## PS 44:3

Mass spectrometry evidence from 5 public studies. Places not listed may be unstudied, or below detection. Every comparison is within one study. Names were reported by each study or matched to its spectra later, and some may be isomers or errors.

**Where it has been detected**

  leaf (Arabidopsis thaliana): 1 study
  root (Arabidopsis thaliana): 1 study
  BT-549 cells (Homo sapiens): 1 study
  epididymal adipose tissue (Mus musculus): 1 study
  cerebral cortex (Mus musculus): 1 study
  liver (Mus musculus): 1 study
  skeletal muscle (Mus musculus): 1 study
  brain (Mus musculus): 1 study
  spinal cord (Mus musculus): 1 study

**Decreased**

  eleostearic acid (25 µM, 8 h) vs vehicle, both with non-targeting siRNA — human BT-549 breast cancer cells — 1.6x (n=3)